# Zinc finger MYM-type containing 4 (ZMYM4), Gallus gallus [A0A8V0YM13]

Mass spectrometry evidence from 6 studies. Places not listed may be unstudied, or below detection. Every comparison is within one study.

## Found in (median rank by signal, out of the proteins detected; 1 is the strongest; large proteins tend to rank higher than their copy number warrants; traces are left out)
  brain — #2000 of 6300 (1 study)
  chondrogenic micromass culture — #2800 of 5900 (1 study)
  midbrain — #2900 of 5800 (1 study)
  DT40 cells — #3300 of 6100 (1 study)
  bursa of Fabricius (Gallus gallus with Reticuloendotheliosis virus) — #3800 of 5600 (1 study)

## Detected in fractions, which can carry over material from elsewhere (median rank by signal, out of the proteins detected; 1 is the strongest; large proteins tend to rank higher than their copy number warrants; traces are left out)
  DT40 cells, chromatin — #1000 of 4200 (1 study)

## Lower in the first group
  chondrogenic micromass cultures from chicken embryonic limb bud chondroprogenitor cells | day 6 vs day 1 of chondrogenic culture | 1.6-fold (n=3)